# FER2 – Ferritin, Zea mays

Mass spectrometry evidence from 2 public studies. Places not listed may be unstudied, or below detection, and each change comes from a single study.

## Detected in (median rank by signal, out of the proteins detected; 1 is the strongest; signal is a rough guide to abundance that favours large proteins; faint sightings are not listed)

  callus [rank 740 of 1100 (1 study)]

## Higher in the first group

  callus induced from mature embryo (one month) vs mature embryo — callus induced in culture from mature zygotic embryos of maize Tuxpeño VS-535 vs mature zygotic embryos of maize Tuxpeño VS-535 — quantified only in Callus from mature (n=3)
  drought (10 days) vs well-watered, in inbred B73 — RuBisCO-depleted leaf extracts of maize inbred B73 — quantified only in B73 drought (n=3)